== Small-molecule composition of unstimulated whole saliva from healthy adult humans ==

Unstimulated whole saliva was collected from systemically healthy adults after at least an hour without eating, drinking or brushing. Water-soluble metabolites were extracted, chemically derivatized and measured by gas chromatography–mass spectrometry. The controls were recruited for comparison with people who have type 2 diabetes.

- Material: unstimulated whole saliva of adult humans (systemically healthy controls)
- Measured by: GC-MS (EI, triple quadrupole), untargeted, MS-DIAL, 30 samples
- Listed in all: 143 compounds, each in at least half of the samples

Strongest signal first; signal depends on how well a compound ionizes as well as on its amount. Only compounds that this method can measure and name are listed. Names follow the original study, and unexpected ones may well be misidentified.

1. Phosphate
2. Uric acid
3. 5-Aminovaleric acid
4. Glycine
5. Lactic acid
6. Proline
7. Tyrosine
8. Putrescine
9. Ethanolamine
10. Lysine
11. Glucose
12. Pyroglutamic acid
13. Galactose
14. Citric acid
15. Maltose
16. Ornithine
17. Fucose
18. N-Acetylneuraminic acid
19. Aspartic acid
20. Urea
21. Glutamic acid
22. Taurine
23. Phosphoethanolamine
24. Alanine
25. Phenylalanine
26. Cadaverine
27. Glutamine
28. Serine
29. Leucine
30. Inositol
31. N-Acetylglucosamine
32. Valine
33. Hexose
34. Oxaloacetic acid or Pyruvic acid
35. Hydrocinnamic acid
36. Hypoxanthine
37. Caffeine
38. Paraxanthine
39. Xanthine
40. 3-Hydroxybutyric acid
41. 1,5-Anhydroglucitol
42. Ribose
43. Glycolic acid
44. Isoleucine
45. Tryptophan
46. Palmitoleic acid
47. Creatinine
48. Uracil
49. Citrulline
50. 2-Hydroxybutyric acid
51. Malic acid
52. 4-Hydroxyphenylacetic acid
53. Phosphoenolpyruvic acid
54. Threonine
55. Lactose
56. Indole-3-acetic acid
57. Urocanic acid
58. Oleic acid
59. Fructose 6-phosphate
60. 3-Hydroxyisovaleric acid
61. Sarcosine
62. Guanine
63. Adenine
64. 3-Phosphoglyceric acid
65. Arabinose phosphate
66. Thymine
67. Uridine
68. Glyceric acid
69. Hypotaurine
70. beta-Alanine
71. Myristic acid
72. 2-Aminobutyric acid
73. Propylamine
74. Glutaric acid
75. Citramalic acid
76. Oxamic acid
77. Dihydroxyacetone phosphate
78. Pentulose phosphate
79. Hydroxyproline
80. 1,3-Diaminopropane
81. GABA
82. Lauric acid
83. Nicotinic acid
84. Sorbitol
85. Propylene glycol
86. Nonanoic acid
87. Methionine
88. Fumaric acid
89. 3-Phenyllactic acid
90. Gly-Gly
91. Erythritol
92. Linoleic acid
93. Xylitol
94. Malonic acid
95. 2-Aminoadipic acid
96. Histidine
97. Inosine
98. Dihydroxybenzoic acid
99. Sucrose
100. N-Acetylgalactosamine
101. Glucuronic acid
102. Deoxyinosine
103. Decanoic acid
104. Alanylalanine
105. Adenosine
106. Allantoin
107. Tyrosol
108. Quinic acid
109. Naringenin
110. Cystine
111. Deoxyribose phosphate
112. Fructose
113. Threitol
114. 4-Hydroxybenzoic acid
115. Mannitol
116. Phosphoserine
117. Homoserine
118. Dihydrouracil
119. 2-Oxoisovaleric acid
120. Gallic acid
121. Threonic acid
122. Trehalose
123. Cysteine
124. Maltitol
125. Cysteine sulfinic acid
126. Epigallocatechin or Epicatechin
127. Guanosine
128. Caffeic acid
129. Cytidine
130. Gluconic acid
131. Tartaric acid
132. 2-Isopropylmalic acid
133. Maltotriose
134. Maleic acid
135. Elaidic acid
136. N-Acetylputrescine
137. Xanthosine
138. beta-Glutamic acid
139. Dihydroxyacetone
140. Panose
141. Pyrogallol
142. 5-Aminomethyluracil
143. Epicatechin

Phosphate, uric acid, amino acids and lactate lead the list, and bacterial products such as 5-aminovaleric acid, putrescine and cadaverine rank high, which fits the contribution of the oral microbiota to whole saliva. Caffeine, paraxanthine, plant polyphenols and sugars such as sucrose and maltose come from diet, so their levels depend on what each person recently consumed.